# Chmp2a, Charged multivesicular body protein 2a, Mus musculus [Q9DB34] (entries 1 to 154 of 308)

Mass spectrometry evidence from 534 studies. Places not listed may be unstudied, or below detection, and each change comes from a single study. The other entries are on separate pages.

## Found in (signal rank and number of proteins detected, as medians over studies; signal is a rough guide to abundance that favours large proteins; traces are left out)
• primary neurons  rank 500 of 9200 (1 study)
• cornea  rank 310 of 1100 (1 study)
• γδT17 cells  rank 770 of 6100 (1 study)
• thoracic aorta  rank 940 of 7900 (1 study)
• CGR8 cells  rank 840 of 6000 (1 study)
• mast cells  rank 940 of 6600 (1 study)
• late 1-cell embryo  rank 870 of 5200 (2 studies, 700 to 1100)
• kidney glomerulus  rank 1100 of 8800 (1 study)
• inhibitory forebrain neurons  rank 750 of 3800 (1 study)
• muscle-tendon junction  rank 760 of 3400 (1 study)
• gonadal white adipocytes  rank 1200 of 7600 (1 study)
• paw skin  rank 1100 of 6900 (2 studies, 960 to 1300)
• late 2-cell embryo  rank 1000 of 5200 (2 studies, 820 to 1200)
• natural killer cells  rank 960 of 4600 (2 studies, 680 to 1200)
• cultured microglia  rank 1200 of 7000 (1 study)
• MII oocytes  rank 1100 of 5200 (3 studies, 860 to 1600)
• RAW264.7 cells  rank 1100 of 5100 (4 studies, 700 to 2300)
• Hoxb8-derived macrophages  rank 1100 of 5100 (2 studies, 990 to 1200)
• forebrain excitatory neurons  rank 1100 of 4700 (1 study)
• oocytes  rank 1000 of 3700 (3 studies, 990 to 2100)
• reticulocytes  rank 760 of 2000 (1 study)
• cortical neurons  rank 1300 of 6000 (5 studies, 1200 to 3300)
• intestine  rank 1500 of 7600 (3 studies, 990 to 1900)
• sciatic nerve  rank 1400 of 6400 (5 studies, 1000 to 2100)
• visceral adipose tissue  rank 1400 of 6300 (2 studies, 950 to 1800)
• tenocytes  rank 1400 of 6200 (1 study)
• bone marrow-derived macrophages  rank 1300 of 5100 (9 studies, middle half 880 to 1600)
• splenic red pulp macrophages  rank 1400 of 6400 (1 study)
• epididymal white adipose tissue  rank 1400 of 6200 (3 studies, 1100 to 2200)
• hematopoietic progenitor cells  rank 1500 of 6600 (1 study)
• J774A.1 cells  rank 1400 of 5900 (1 study)
• stomach  rank 1600 of 7700 (3 studies, 1500 to 3700)
• lens fiber cells  rank 860 of 2300 (1 study)
• marginal zone B cells  rank 1300 of 4900 (1 study)
• splenic marginal zone B cells  rank 1300 of 4900 (1 study)
• fetal liver HSPCs  rank 1100 of 3800 (1 study)
• BMA3.1A7 cells  rank 1400 of 5500 (1 study)
• skin  rank 1400 of 5400 (2 studies, 1100 to 1600)
• blood myeloid cells  rank 1500 of 6000 (1 study)
• cortex  rank 1300 of 4600 (2 studies, 1200 to 1400)
• bone marrow inflammatory monocytes  rank 1600 of 6700 (1 study)
• tendon  rank 1200 of 3600 (1 study)
• urine  rank 890 of 2000 (1 study)
• glomerulus  rank 1300 of 4200 (3 studies, 990 to 2200)
• subcutaneous adipose tissue  rank 1600 of 6200 (2 studies, 1200 to 1900)
• blastocyst  rank 1400 of 4400 (3 studies, 1300 to 2400)
• RAW264.7 cells (Mus musculus with Streptococcus suis)  rank 1100 of 2800 (1 study)
• pancreas  rank 1800 of 7400 (2 studies, 1600 to 2000)
• neural retina  rank 1600 of 6200 (2 studies, 1300 to 2000)
• 8-cell embryo  rank 1300 of 3900 (2 studies, 920 to 1700)
• 1-cell embryo  rank 1000 of 2500 (1 study)
• BV-2 cells  rank 1600 of 6000 (3 studies, 1200 to 2300)
• macrophages  rank 1600 of 5500 (2 studies, 1300 to 1800)
• lens  rank 1200 of 3100 (2 studies, 1000 to 1300)
• synovial fluid cells  rank 1200 of 3100 (1 study)
• induced regulatory T cells  rank 1300 of 3800 (1 study)
• pluripotent stem cells  rank 1800 of 7000 (1 study)
• leukemia stem cells  rank 1700 of 6100 (2 studies)
• T cells  rank 1700 of 6100 (3 studies, 1500 to 1800)
• heart left ventricle  rank 1600 of 5000 (3 studies, 1100 to 1800)
• dorsal root ganglion  rank 2100 of 8800 (2 studies, 2000 to 2100)
• peripheral nerve  rank 1200 of 2900 (1 study)
• lung tumor  rank 1600 of 5000 (2 studies, 1100 to 2200)
• aorta  rank 1500 of 4400 (3 studies, 810 to 1700)
• olfactory bulb  rank 1700 of 5200 (2 studies, 1500 to 1900)
• kidney tubules  rank 1800 of 6100 (2 studies, 1800 to 1900)
• immortalized bone marrow-derived macrophages  rank 1500 of 3900 (4 studies, 1200 to 1800)
• Hoxb8-derived neutrophils  rank 1500 of 3900 (1 study)
• colonic mucus  rank 920 of 1500 (1 study)
• bone marrow neutrophils  rank 1500 of 3800 (2 studies, 1100 to 1800)
• spinal cord macrophages  rank 2200 of 8400 (1 study)
• intestinal organoids  rank 1800 of 5300 (2 studies, 1300 to 2200)
• liver-recruited macrophages  rank 1700 of 4600 (1 study)
• alveolar macrophages  rank 1600 of 4000 (1 study)
• Th2 cells  rank 2100 of 7200 (2 studies, 1900 to 2200)
• thymus  rank 2200 of 7900 (2 studies, 2000 to 2400)
• cytotoxic T cells  rank 2000 of 6600 (5 studies, 1900 to 4300)
• bone marrow-derived dendritic cells (Mus musculus with Murine coronavirus)  rank 1300 of 2600 (1 study)
• spermatogonia  rank 1900 of 5900 (2 studies, 1800 to 2000)
• gastric epithelial cells  rank 1600 of 4400 (1 study)
• NSC-34 cells  rank 2000 of 6300 (1 study)
• testis  rank 1900 of 5900 (7 studies, 1200 to 3600)
• intestinal crypts  rank 1500 of 3800 (2 studies, 1200 to 1800)
• neocortex  rank 1800 of 5100 (1 study)
• full-grown oocytes  rank 1200 of 2200 (1 study)
• lung  rank 2000 of 6000 (16 studies, middle half 1700 to 2400)
• GT1-7 cells  rank 1500 of 3700 (1 study)
• cerebellum  rank 1900 of 5700 (8 studies, middle half 1700 to 2300)
• mammary tumor cells  rank 1300 of 2800 (2 studies, 1000 to 1600)
• retina  rank 1700 of 4600 (10 studies, middle half 1300 to 1900)
• bEnd.3 cells  rank 1900 of 5300 (2 studies, 1700 to 2100)
• cortical astrocytes  rank 2100 of 6500 (1 study)
• bone marrow  rank 2300 of 7600 (2 studies, 1100 to 3500)
• cardiomyocytes  rank 2000 of 5800 (2 studies, 2000 to 2100)
• bone marrow-derived dendritic cells  rank 1400 of 2900 (2 studies, 1400 to 1500)
• kidney abscess (Mus musculus with Staphylococcus aureus)  rank 1200 of 2100 (1 study)
• Paneth cells  rank 1800 of 4600 (1 study)
• skeletal muscle  rank 1600 of 3700 (9 studies, middle half 1400 to 2000)
• C2C12 myotubes  rank 1600 of 3600 (3 studies, 1400 to 4500)
• spleen  rank 2200 of 6600 (11 studies, middle half 1800 to 3200)
• intestinal epithelial cells  rank 2300 of 7300 (1 study)
• blood basophils  rank 1700 of 3700 (1 study)
• CD4+ T cells  rank 2300 of 7100 (7 studies, 1000 to 3000)
• Purkinje cells  rank 1400 of 2600 (1 study)
• neuroblastoma tumor  rank 2500 of 8200 (2 studies, 2400 to 2600)
• embryonic stem cells  rank 2000 of 5300 (20 studies, middle half 1300 to 2600)
• Th17 cells  rank 1900 of 4600 (2 studies, 1500 to 2200)
• 2-cell embryo  rank 1300 of 2200 (1 study)
• cecal contents (microbial community with Mus musculus)  rank 1200 of 1800 (1 study)
• muscle  rank 1600 of 3500 (2 studies, 1300 to 2000)
• bone marrow monocytes  rank 1800 of 4100 (1 study)
• striatum  rank 2300 of 6500 (5 studies, 1900 to 2800)
• round spermatids  rank 2200 of 6100 (2 studies, 1700 to 2700)
• alveolar type 2 cells  rank 1700 of 3700 (1 study)
• B16-F10 cells  rank 2400 of 7400 (1 study)
• C2C12 cells  rank 2200 of 6100 (2 studies, 1800 to 2600)
• Paneth cells (Mus musculus with Salmonella enterica)  rank 1900 of 4600 (1 study)
• saliva  rank 1500 of 2700 (1 study)
• sublingual gland  rank 1800 of 3900 (1 study)
• jejunum  rank 2100 of 5400 (3 studies, 1600 to 2400)
• CD8+ T cells  rank 2300 of 6700 (12 studies, middle half 1600 to 3300)
• monocytic MDSCs  rank 1200 of 1900 (1 study)
• cancer-associated fibroblasts  rank 2100 of 5500 (1 study)
• frontal cortex  rank 2100 of 5400 (2 studies, 1700 to 2500)
• brain  rank 2200 of 5900 (29 studies, middle half 2000 to 2600)
• pancreatic cancer organoids  rank 2100 of 5100 (1 study)
• right atrium  rank 2200 of 5500 (2 studies, 2100 to 2200)
• heart  rank 2000 of 4500 (17 studies, middle half 1900 to 2200)
• ileum  rank 2300 of 6100 (1 study)
• embryonic fibroblasts  rank 2300 of 6400 (18 studies, middle half 1900 to 3000)
• femur  rank 2300 of 6200 (1 study)
• gastrocnemius muscle  rank 2000 of 4700 (2 studies, 1600 to 2500)
• preosteoclasts  rank 2200 of 5600 (1 study)
• microglia  rank 2300 of 6100 (8 studies, middle half 1900 to 2700)
• prostate  rank 1700 of 3100 (2 studies, 1500 to 1900)
• pelvis  rank 2400 of 6100 (1 study)
• kidney (Mus musculus with Mouse kidney parvovirus)  rank 1400 of 2100 (1 study)
• forearm bone  rank 2400 of 6400 (1 study)
• forebrain  rank 2600 of 7600 (1 study)
• kidney  rank 2400 of 6200 (14 studies, middle half 1900 to 3100)
• pancreatic epithelial cells  rank 2200 of 5400 (1 study)
• MH22a cells  rank 2400 of 6300 (1 study)
• hippocampus  rank 2100 of 4900 (25 studies, middle half 1700 to 2800)
• soleus muscle  rank 2100 of 4900 (4 studies, 1500 to 2700)
• liver  rank 2200 of 5300 (61 studies, middle half 1800 to 2900)
• thalamus  rank 2900 of 8800 (1 study)
• colon  rank 2000 of 4400 (8 studies, middle half 1300 to 2100)
• naive CD4+ T cells  rank 1900 of 3800 (2 studies, 1800 to 2000)
• subcutaneous white adipose tissue  rank 2400 of 6100 (3 studies, 2300 to 3300)
• spinal cord stem cell cultures  rank 2200 of 4900 (1 study)
• right ventricle  rank 2200 of 4900 (3 studies, 1700 to 2500)
• left atrium  rank 2300 of 5300 (2 studies, 1900 to 2600)
• spleen B cells  rank 2400 of 5900 (2 studies, 1900 to 2900)
• osteoclasts  rank 1800 of 3400 (1 study)